## Oryzain gamma chain (Os09g0442300), Oryza sativa

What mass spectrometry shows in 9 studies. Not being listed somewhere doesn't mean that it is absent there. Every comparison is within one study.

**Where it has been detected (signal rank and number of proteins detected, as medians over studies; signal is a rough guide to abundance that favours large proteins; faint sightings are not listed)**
* seedling; rank 420 of 4200 (1 study)
* shoot; rank 920 of 4300 (1 study)
* cultured cells; rank 640 of 1900 (1 study)
* leaf (Oryza sativa with Magnaporthe oryzae); rank 890 of 2300 (1 study)
* shoot (Oryza sativa with Rhizoctonia solani); rank 1200 of 4300 (1 study)
* leaf; rank 1800 of 6800 (6 studies, 270 to 3400)

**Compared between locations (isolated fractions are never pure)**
* Oryza sativa; seed vs leaf: 2.7× lower (n=3)